SEPSECS – O-phosphoseryl-tRNA(Sec) selenium transferase in Sus scrofa

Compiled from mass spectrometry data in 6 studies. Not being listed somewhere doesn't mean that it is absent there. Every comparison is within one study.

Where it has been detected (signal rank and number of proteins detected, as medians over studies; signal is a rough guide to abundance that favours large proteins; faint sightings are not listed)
- liver | rank 1600 of 5600 (1 study)
- kidney | rank 1700 of 3300 (1 study)
- pancreas | rank 3000 of 6500 (2 studies, 2200 to 3700)
- pituitary gland | rank 3100 of 6400 (1 study)

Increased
- longissimus dorsi muscle of large-body Lijiang pigs; 6 months vs 0 months old, large-body Lijiang pigs: 2.8x (n=3)
- longissimus dorsi muscle of small-body Lijiang pigs; 6 months vs 0 months old, small-body Lijiang pigs: 1.9x (n=3)